Title: ANXA3 Annexin A3, Bos taurus [Q3SWX7]

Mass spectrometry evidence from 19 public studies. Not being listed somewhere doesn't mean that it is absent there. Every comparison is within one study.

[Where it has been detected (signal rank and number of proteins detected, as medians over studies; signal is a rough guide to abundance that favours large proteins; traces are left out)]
• MDBK cells (Bos taurus with Caprine alphaherpesvirus 1): rank 160 of 3100 (1 study)
• MDBK cells: rank 170 of 3100 (1 study)
• milk somatic cells: rank 150 of 1500 (1 study)
• kidney: rank 590 of 5200 (1 study)
• arcuate nucleus: rank 560 of 4300 (1 study)
• rumen wall: rank 340 of 560 (1 study)
• endometrial epithelial cells: rank 630 of 1700 (1 study)
• oocytes: rank 510 of 840 (1 study)
• rumen epithelium: rank 1100 of 3000 (1 study)
• granulosa cells: rank 1300 of 4100 (1 study)
• anterior pituitary: rank 1300 of 3800 (1 study)
• myoblasts: rank 1500 of 4800 (1 study)
• blastocyst: rank 1100 of 2200 (2 studies)
• testis: rank 1700 of 4400 (1 study)

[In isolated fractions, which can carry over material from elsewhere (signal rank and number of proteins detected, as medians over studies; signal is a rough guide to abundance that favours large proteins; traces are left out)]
• lens cortex, soluble fraction: rank 63 of 710 (1 study)
• lens cortex, insoluble fraction: rank 100 of 1200 (1 study)
• heart, mitochondria: rank 420 of 3500 (1 study)
• endometrium, decellularized extracellular matrix: rank 320 of 1900 (1 study)
• uterine fluid, extracellular vesicles: rank 460 of 2100 (1 study)

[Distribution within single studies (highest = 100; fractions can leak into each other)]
• endometrium decellularized extracellular matrix 100, ovarian medulla decellularized extracellular matrix 43, oviduct decellularized extracellular matrix 36, ovarian cortex decellularized extracellular matrix 25

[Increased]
• estrous cycle day >18 vs day 13-17 (regression) [corpus luteum of German Fleckvieh dairy cows]: 2.4x (n=8)

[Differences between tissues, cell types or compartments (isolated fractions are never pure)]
• endometrium vs oviduct [Bos taurus decellularized extracellular matrix]: 2.8x higher (n=10)
• outer cortex region 2 vs inner cortex [insoluble fraction of lens cortex fiber cells from bovine lenses]: 1.9x lower (n=4)